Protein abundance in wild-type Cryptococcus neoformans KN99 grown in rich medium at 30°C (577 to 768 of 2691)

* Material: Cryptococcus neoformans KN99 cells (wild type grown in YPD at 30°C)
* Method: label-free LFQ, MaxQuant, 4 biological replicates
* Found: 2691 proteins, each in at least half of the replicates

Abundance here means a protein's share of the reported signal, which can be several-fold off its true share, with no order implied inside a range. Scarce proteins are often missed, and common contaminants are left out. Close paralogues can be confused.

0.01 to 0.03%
Gene name	Description
BNA5	Kynureninase
CNAG_00040	Cytochrome P450, family 51 (Sterol 14-demethylase)
CNAG_00046	26S proteasome regulatory subunit N8
CNAG_00062	26S proteasome regulatory subunit RPN3
CNAG_00084	glutamine--tRNA ligase
CNAG_00108	RuvB-like helicase
CNAG_00260	Transformer-2 protein
CNAG_00280	Complement component 1 Q subcomponent-binding protein, mitochondrial
CNAG_00311	3-hydroxyisobutyryl-CoA hydrolase
CNAG_00315	HHE domain-containing protein
CNAG_00410	RRM domain-containing protein
CNAG_00461	Glucosidase 2 subunit beta
CNAG_00512	Small ribosomal subunit protein mS29
CNAG_00531	Potassium/sodium efflux P-type ATPase, fungal-type
CNAG_00560	V-type H-transporting ATPase subunit E
CNAG_00575	Catalase
CNAG_00641	Transcription elongation factor SPT5
CNAG_00697	UDP-glucose 4-epimerase
CNAG_00874	Multisite-specific tRNA:(Cytosine-C5)-methyltransferase
CNAG_00977	VHS domain-containing protein
CNAG_01000	Nuclear pore complex protein Nup155
CNAG_01035	Proteasome subunit alpha type
CNAG_01083	26S proteasome regulatory subunit N5
CNAG_01091	U5 small nuclear ribonucleoprotein component
CNAG_01126	Guanine nucleotide exchange protein for ADP-robosylation factor
CNAG_01150	Omega-6 fatty acid desaturase (Delta-12 desaturase)
CNAG_01155	glycerol kinase
CNAG_01158	Branchpoint-bridging protein
CNAG_01174	Uncharacterized protein
CNAG_01179	DNA-directed RNA polymerases I and III subunit RPAC1
CNAG_01197	Ran GTPase-activating protein 1
CNAG_01211	Coatomer subunit epsilon
CNAG_01222	SAP domain-containing protein
CNAG_01339	Presequence protease, mitochondrial
CNAG_01375	Actin binding protein
CNAG_01402	Actin binding protein
CNAG_01414	Coatomer subunit delta
CNAG_01442	cysteine desulfurase
CNAG_01627	Amino oxidase
CNAG_01683	Monosaccharide transporter
CNAG_01686	D-lactate dehydratase
CNAG_01715	Ribosome biogenesis protein BMS1
CNAG_01726	FACT complex subunit
CNAG_01740	Septin
CNAG_01752	Solute carrier family 25 (Mitochondrial 2-oxodicarboxylate transporter), member 21
CNAG_01797	Small ribosomal subunit protein mS35
CNAG_01799	Cytochrome b-c1 complex subunit 8
CNAG_01818	ATP synthase mitochondrial F1 complex assembly factor 2
CNAG_01824	Transmembrane protein
CNAG_01833	Eukaryotic translation initiation factor 4E
CNAG_01863	ATP-dependent helicase STH1/SNF2
CNAG_01893	Glutathione S-transferase omega-like 2
CNAG_01897	Bromodomain-containing factor 1
CNAG_01961	MSP domain-containing protein
CNAG_02084	(2E,6E)-farnesyl diphosphate synthase
CNAG_02110	Peptide alpha-N-acetyltransferase
CNAG_02117	NAD-binding Rossmann fold oxidoreductase
CNAG_02166	DNA-directed RNA polymerase subunit
CNAG_02196	Septin
CNAG_02202	Adenylyl-sulfate kinase
CNAG_02266	NADH-quinone oxidoreductase subunit B 2
CNAG_02354	Large ribosomal subunit protein uL2m
CNAG_02367	GTP-binding protein ypt3
CNAG_02399	Glutathione reductase
CNAG_02434	Copper chaperone
CNAG_02437	rRNA biogenesis protein RRP5
CNAG_02445	Phosphoacetylglucosamine mutase
CNAG_02507	Eukaryotic translation initiation factor 3 subunit H
CNAG_02546	Transferase
CNAG_02575	RAB small monomeric GTPase
CNAG_02664	D-lactate dehydrogenase
CNAG_02671	Pre-mRNA-splicing factor CEF1
CNAG_02686	Cystathionine beta-lyase
CNAG_02751	Short-chain dehydrogenase
CNAG_02752	Short-chain dehydrogenase
CNAG_02789	Nitrogen permease regulator 2
CNAG_02794	Dihydroorotate dehydrogenase (quinone), mitochondrial
CNAG_02795	phosphoribosylglycinamide formyltransferase 1
CNAG_02853	Amidophosphoribosyltransferase
CNAG_02896	Hydroxymethylglutaryl-CoA synthase
CNAG_02923	Large ribosomal subunit protein uL14m
CNAG_02981	Paired amphipathic helix protein Sin3a
CNAG_03049	Ubiquitin-like domain-containing protein
CNAG_03113	Trehalose synthase
CNAG_03144	peptide-methionine (S)-S-oxide reductase
CNAG_03298	ATP synthase F(0) complex subunit e, mitochondrial
CNAG_03301	Mitochondrial import inner membrane translocase subunit
CNAG_03410	Cytoplasmic protein
CNAG_03418	Exportin-1
CNAG_03435	13 kDa ribonucleoprotein-associated protein
CNAG_03439	Mitochondrial import receptor subunit TOM20
CNAG_03486	Peptidyl-prolyl cis-trans isomerase
CNAG_03517	NADH dehydrogenase
CNAG_03566	Uncharacterized protein
CNAG_03602	U3 small nucleolar RNA-associated protein 5
CNAG_03603	ATP-dependent RNA helicase
CNAG_03705	Uncharacterized protein
CNAG_03724	Nucleolar protein 2
CNAG_03814	Small nuclear ribonucleoprotein Sm D2
CNAG_03824	Solute carrier family 25 (Mitochondrial phosphate transporter), member 3
CNAG_03864	ADF-H domain-containing protein
CNAG_03941	Proteasome subunit alpha type
CNAG_03985	Monothiol glutaredoxin-5, mitochondrial
CNAG_03996	guanosine-diphosphatase
CNAG_04071	Proteasome subunit alpha type
CNAG_04079	HAT1-interacting factor 1
CNAG_04155	Small nuclear ribonucleoprotein E
CNAG_04163	Uncharacterized protein
CNAG_04212	DUF1690 domain-containing protein
CNAG_04312	Mannose-6-phosphate isomerase
CNAG_04361	Uncharacterized protein
CNAG_04362	RNA helicase
CNAG_04378	NADH dehydrogenase [ubiquinone] 1 alpha subcomplex subunit 13
CNAG_04383	Acetyltransferase
CNAG_04401	Alpha-soluble NSF attachment protein
CNAG_04484	Vesicle tethering protein Uso1/P115-like head domain-containing protein
CNAG_04485	Long-chain acyl-CoA synthetase
CNAG_04531	Probable enoyl-CoA hydratase, mitochondrial
CNAG_04580	ATP-dependent RNA helicase
CNAG_04652	Enoyl reductase
CNAG_04684	Protein transport protein SEC23
CNAG_04698	Cytoplasmic protein
CNAG_04716	KH domain-containing protein
CNAG_04737	Sulfatase-modifying factor enzyme domain-containing protein
CNAG_04776	Homoserine dehydrogenase
CNAG_04884	Large ribosomal subunit protein eL42
CNAG_04906	26S protease regulatory subunit 10B
CNAG_04954	Enhancer of mRNA-decapping protein 4
CNAG_05031	Succinyl-CoA:3-ketoacid-coenzyme A transferase
CNAG_05041	NADH-ubiquinone oxidoreductase subunit 8
CNAG_05115	Sarcosine oxidase
CNAG_05125	Diphosphomevalonate decarboxylase
CNAG_05132	Cytochrome c oxidase subunit 4, mitochondrial
CNAG_05140	Methylenetetrahydrofolate reductase
CNAG_05172	Myosin-1
CNAG_05269	Proteasome subunit alpha type
CNAG_05311	Arsenite-resistant protein ASR2
CNAG_05596	Nuclear transport factor 2
CNAG_05696	E2 ubiquitin-conjugating enzyme
CNAG_05712	6,7-dimethyl-8-ribityllumazine synthase
CNAG_05764	Small subunit ribosomal protein S5
CNAG_05839	Cytochrome c oxidase subunit
CNAG_05844	Mitochondrial import inner membrane translocase subunit
CNAG_05899	Pyrroline-5-carboxylate reductase
CNAG_05933	SLY1 protein
CNAG_05980	Large subunit ribosomal protein L7/L12
CNAG_05997	Uncharacterized protein
CNAG_06026	Aspartate aminotransferase
CNAG_06096	Tricarboxylate carrier
CNAG_06114	Rab family protein
CNAG_06140	Long-chain fatty acid transporter
CNAG_06147	Uncharacterized protein
CNAG_06274	Uncharacterized protein
CNAG_06361	Probable 26S proteasome regulatory subunit rpn-6.2
CNAG_06370	Branched-chain-amino-acid aminotransferase
CNAG_06421	Acetolactate synthase, small subunit
CNAG_06432	Probable acetate kinase
CNAG_06475	RNA polymerase II degradation factor 1
CNAG_06511	Uncharacterized protein
CNAG_06535	Ribosome biogenesis protein UTP30
CNAG_06544	Non-histone chromosomal protein 6
CNAG_06563	Eukaryotic translation initiation factor 3 subunit F
CNAG_06578	Uncharacterized protein
CNAG_06594	Oxysterol binding protein
CNAG_06606	Rho family protein
CNAG_06628	Aldehyde dehydrogenase (NAD )
CNAG_06663	Cytochrome b-c1 complex subunit 6, mitochondrial
CNAG_06679	anthranilate synthase
CNAG_06688	Mitofusin
CNAG_06764	Short-chain dehydrogenase
CNAG_06773	Protein transporter SEC24
CNAG_06779	Small nuclear ribonucleoprotein Sm D1
CNAG_06948	Essential nuclear protein 1
CNAG_07322	RanBD1 domain-containing protein
CNAG_07352	MICOS complex subunit
CNAG_07469	Nuclear pore complex protein Nup98-Nup96
CNAG_07598	Importin-alpha export receptor
CNAG_07801	Aldo-keto reductase
CNAG_07805	Insulysin
CNAG_07908	Aconitate hydratase, mitochondrial
FKS1	1,3-beta-glucan synthase component FKS1
HCR1	Eukaryotic translation initiation factor 3 subunit J
INO1	Inositol-3-phosphate synthase
NOP7	Pescadillo homolog
NTH1	Trehalase
PDK1	Serine/threonine-protein kinase PDK1
TIF6	Eukaryotic translation initiation factor 6
TRP1	Multifunctional tryptophan biosynthesis protein
TSF1	Elongation factor Ts, mitochondrial
URE1	Urease
VTS1	RNA-binding protein VTS1
YPK1	Serine/threonine-protein kinase YPK1